== L-aspartate oxidase (nadB) in Pseudomonas putida ==

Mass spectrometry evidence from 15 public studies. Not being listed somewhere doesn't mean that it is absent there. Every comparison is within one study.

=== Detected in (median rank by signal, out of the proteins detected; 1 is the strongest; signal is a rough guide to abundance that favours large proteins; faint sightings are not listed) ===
cultured cells; no. 880 of 2000 (14 studies, middle half 810 to 1000)

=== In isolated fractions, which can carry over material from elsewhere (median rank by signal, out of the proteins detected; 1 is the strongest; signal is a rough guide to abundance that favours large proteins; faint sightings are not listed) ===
cultured cells, membranes; no. 540 of 2400 (1 study)

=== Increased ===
Pseudomonas putida KT2440 wild-type strain cultures; acetate vs glucose as carbon source: 1.6× (n=3)

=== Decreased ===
membrane-enriched fraction of cultured Pseudomonas putida BIRD-1 ΔaepXVW mutant cells; 2-aminoethylphosphonate as sole phosphorus source vs low phosphate: 2.2× (n=3)